Proteome of untreated human BT549 breast cancer spheroids [1-199 of 6999]

BT549 is a triple-negative, basal-like human breast cancer cell line with a mesenchymal phenotype. The cells were grown as three-dimensional spheroids in ultra-low-attachment plates and were left untreated, as the control in a study of adrenergic modulation with noradrenaline and propranolol. The whole spheroids were lysed for proteomics.

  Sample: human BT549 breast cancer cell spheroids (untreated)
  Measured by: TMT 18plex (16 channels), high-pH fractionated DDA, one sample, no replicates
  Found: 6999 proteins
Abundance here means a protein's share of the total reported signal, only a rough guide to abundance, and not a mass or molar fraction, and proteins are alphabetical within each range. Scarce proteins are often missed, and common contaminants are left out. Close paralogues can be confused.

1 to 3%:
Histone H2B type 1-K (H2BC12); Histone H4 (H4C1); Vimentin (VIM).

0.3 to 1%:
Aminopeptidase N (ANPEP); Annexin A2 (ANXA2); Annexin A5 (ANXA5); Calreticulin (CALR); Dihydropyrimidinase-related protein 2 (DPYSL2); Cytoplasmic dynein 1 heavy chain 1 (DYNC1H1); Elongation factor 2 (EEF2); Alpha-enolase (ENO1); Filamin-A (FLNA); Histone H1.4 (H1-4); Heterogeneous nuclear ribonucleoproteins A2/B1 (HNRNPA2B1); Heterogeneous nuclear ribonucleoprotein M (HNRNPM); Heat shock protein HSP 90-beta (HSP90AB1); Endoplasmin (HSP90B1); Endoplasmic reticulum chaperone BiP (HSPA5); Heat shock cognate 71 kDa protein (HSPA8); Prelamin-A/C (LMNA); Moesin (MSN); Myosin-9 (MYH9); Nucleolin (NCL); Protein disulfide-isomerase (P4HB).
Pyruvate kinase PKM (PKM); Plectin (PLEC); DNA-dependent protein kinase catalytic subunit (PRKDC); Ubiquitin-ribosomal protein eS31 fusion protein (RPS27A); Protein S100-A11 (S100A11); ADP/ATP translocase 2 (SLC25A5); Superoxide dismutase [Mn], mitochondrial (SOD2); Tropomyosin alpha-4 chain (TPM4); Tubulin beta-4B chain (TUBB4B); 14-3-3 protein epsilon (YWHAE).

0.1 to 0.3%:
ATP-citrate synthase (ACLY); Actin, alpha skeletal muscle (ACTA1); Alpha-actinin-1 (ACTN1); Alpha-actinin-4 (ACTN4); Fructose-bisphosphate aldolase A (ALDOA); Annexin A1 (ANXA1); Annexin A6 (ANXA6); Sodium/potassium-transporting ATPase subunit alpha-1 (ATP1A1); ATP synthase F(1) complex subunit alpha, mitochondrial (ATP5F1A); Brain acid soluble protein 1 (BASP1); Calnexin (CANX).
T-complex protein 1 subunit epsilon (CCT5); Cofilin-1 (CFL1); Clathrin heavy chain 1 (CLTC); Collagen alpha-1(I) chain (COL1A1); Collagen alpha-1(III) chain (COL3A1); ATP-dependent RNA helicase A (DHX9); Elongation factor 1-alpha 1 (EEF1A1); Eukaryotic translation initiation factor 3 subunit A (EIF3A); Eukaryotic initiation factor 4A-I (EIF4A1); Fatty acid synthase (FASN); Filamin-B (FLNB).
Fibronectin (FN1); Neutral alpha-glucosidase AB (GANAB); Glyceraldehyde-3-phosphate dehydrogenase (GAPDH); Histone H2A type 2-C (H2AC20); Histone H2AX (H2AX); Histone H2B type 2-E (H2BC21); Histone H3-7 (H3-7); High mobility group protein B1 (HMGB1); Heterogeneous nuclear ribonucleoprotein A3 (HNRNPA3); Heterogeneous nuclear ribonucleoproteins C1/C2 (HNRNPC); Heterogeneous nuclear ribonucleoprotein K (HNRNPK).
Heterogeneous nuclear ribonucleoprotein L (HNRNPL); Heterogeneous nuclear ribonucleoprotein U (HNRNPU); Heat shock protein HSP 90-alpha (HSP90AA1); Heat shock 70 kDa protein 1B (HSPA1B); Heat shock 70 kDa protein 4 (HSPA4); Stress-70 protein, mitochondrial (HSPA9); Heat shock protein beta-1 (HSPB1); 60 kDa heat shock protein, mitochondrial (HSPD1); 10 kDa heat shock protein, mitochondrial (HSPE1); Heat shock protein 105 kDa (HSPH1); Cation-independent mannose-6-phosphate receptor (IGF2R).
Ras GTPase-activating-like protein IQGAP1 (IQGAP1); Kinectin (KTN1); Lysosome-associated membrane glycoprotein 1 (LAMP1); Galectin-1 (LGALS1); Lamin-B1 (LMNB1); Leucine-rich PPR motif-containing protein, mitochondrial (LRPPRC); Microtubule-associated protein 4 (MAP4); C-1-tetrahydrofolate synthase, cytoplasmic (MTHFD1); Myosin-10 (MYH10); Myoferlin (MYOF); Non-POU domain-containing octamer-binding protein (NONO).
Nucleophosmin (NPM1); NAD(P)H dehydrogenase [quinone] 1 (NQO1); Nuclear mitotic apparatus protein 1 (NUMA1); Poly [ADP-ribose] polymerase 1 (PARP1); Programmed cell death 6-interacting protein (PDCD6IP); Protein disulfide-isomerase A3 (PDIA3); Protein disulfide-isomerase A4 (PDIA4); Phosphoglycerate kinase 1 (PGK1); Plastin-3 (PLS3); Peptidyl-prolyl cis-trans isomerase A (PPIA); Peptidyl-prolyl cis-trans isomerase B (PPIB).
Peroxiredoxin-1 (PRDX1); Peroxiredoxin-2 (PRDX2); PC4 and SFRS1-interacting protein (PSIP1); RNA-binding motif protein, X chromosome (RBMX); Large ribosomal subunit protein uL1 (RPL10A); Large ribosomal subunit protein eL15 (RPL15); Large ribosomal subunit protein uL3 (RPL3); Dolichyl-diphosphooligosaccharide--protein glycosyltransferase subunit 1 (RPN1); Small ribosomal subunit protein eS19 (RPS19); Small ribosomal subunit protein eS1 (RPS3A); Small ribosomal subunit protein uS4 (RPS9).
Ribosome-binding protein 1 (RRBP1); Serpin H1 (SERPINH1); Splicing factor, proline- and glutamine-rich (SFPQ); SH3 domain-binding glutamic acid-rich-like protein 3 (SH3BGRL3); Spectrin alpha chain, non-erythrocytic 1 (SPTAN1); Stress-induced-phosphoprotein 1 (STIP1); Stathmin (STMN1); FACT complex subunit SPT16 (SUPT16H); Nesprin-2 (SYNE2); Transketolase (TKT); Talin-1 (TLN1).
Triosephosphate isomerase (TPI1); Nucleoprotein TPR (TPR); Tubulin alpha-1C chain (TUBA1C); UDP-N-acetylhexosamine pyrophosphorylase (UAP1); Ubiquitin-like modifier-activating enzyme 1 (UBA1); Vinculin (VCL); Transitional endoplasmic reticulum ATPase (VCP); X-ray repair cross-complementing protein 6 (XRCC6); 14-3-3 protein zeta/delta (YWHAZ).

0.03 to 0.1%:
Apoptosis-inducing factor 1, mitochondrial (AIFM1); ATPase family AAA domain-containing protein 3A (ATAD3A); B-cell receptor-associated protein 31 (BCAP31); Calumenin (CALU); Cullin-associated NEDD8-dissociated protein 1 (CAND1); Adenylyl cyclase-associated protein 1 (CAP1); T-complex protein 1 subunit gamma (CCT3); T-complex protein 1 subunit delta (CCT4); T-complex protein 1 subunit eta (CCT7); CD109 antigen (CD109); Collagen alpha-1(XII) chain (COL12A1); Cullin-4B (CUL4B); Probable ATP-dependent RNA helicase DDX17 (DDX17); Desmoplakin (DSP); Elongation factor 1-gamma (EEF1G); Eukaryotic translation initiation factor 4 gamma 1 (EIF4G1); Eukaryotic translation initiation factor 5A-1 (EIF5A); (Bos taurus) similar to alpha-2-macroglobulin isoform 1 (ENSEMBL:ENSBTAP00000024146); Bifunctional glutamate/proline--tRNA ligase (EPRS1); Peptidyl-prolyl cis-trans isomerase FKBP10 (FKBP10).
Peptidyl-prolyl cis-trans isomerase FKBP4 (FKBP4); Far upstream element-binding protein 1 (FUBP1); Stalled ribosome sensor GCN1 (GCN1); Glucose-6-phosphate isomerase (GPI); Gelsolin (GSN); Histone H2B type 1-M (H2BC14); Heterogeneous nuclear ribonucleoprotein A1 (HNRNPA1); Heterogeneous nuclear ribonucleoprotein R (HNRNPR); E3 ubiquitin-protein ligase HUWE1 (HUWE1); Hypoxia up-regulated protein 1 (HYOU1); Interleukin enhancer-binding factor 3 (ILF3); Lysosome-associated membrane glycoprotein 2 (LAMP2); L-lactate dehydrogenase A chain (LDHA); Microtubule-actin cross-linking factor 1, isoforms 1/2/3/4/5 (MACF1); Matrin-3 (MATR3); DNA replication licensing factor MCM7 (MCM7); Interferon-induced GTP-binding protein Mx1 (MX1); Myosin regulatory light chain 12B (MYL12B); Nicotinamide phosphoribosyltransferase (NAMPT); Nuclear autoantigenic sperm protein (NASP).
Nicotinamide N-methyltransferase (NNMT); Puromycin-sensitive aminopeptidase (NPEPPS); Polyadenylate-binding protein 1 (PABPC1); Proliferating cell nuclear antigen (PCNA); 6-phosphogluconate dehydrogenase, decarboxylating (PGD); Multifunctional procollagen lysine hydroxylase and glycosyltransferase LH3 (PLOD3); Glucosidase 2 subunit beta (PRKCSH); Pre-mRNA-processing-splicing factor 8 (PRPF8); Glycogen phosphorylase, liver form (PYGL); Replication protein A 70 kDa DNA-binding subunit (RPA1); Large ribosomal subunit protein uL13 (RPL13A); Large ribosomal subunit protein eL33 (RPL35A); Large ribosomal subunit protein uL4 (RPL4); Large ribosomal subunit protein eL6 (RPL6); Small ribosomal subunit protein uS9 (RPS16); Small ribosomal subunit protein eS25 (RPS25); Lysosome membrane protein 2 (SCARB2); STE20-like serine/threonine-protein kinase (SLK); Staphylococcal nuclease domain-containing protein 1 (SND1); U1 small nuclear ribonucleoprotein 70 kDa (SNRNP70).
Serine/arginine-rich splicing factor 1 (SRSF1); Lupus La protein (SSB); TATA-binding protein-associated factor 2N (TAF15); Transgelin-2 (TAGLN2); Transmembrane protein 43 (TMEM43); DNA topoisomerase 2-alpha (TOP2A); Transcription intermediary factor 1-beta (TRIM28); X-ray repair cross-complementing protein 5 (XRCC5).

Vimentin and histones sit at the top. Keratins are not among the leading proteins, consistent with a mesenchymal-like line. Aminopeptidase N (ANPEP), DPYSL2 and mitochondrial superoxide dismutase SOD2 are also notably abundant.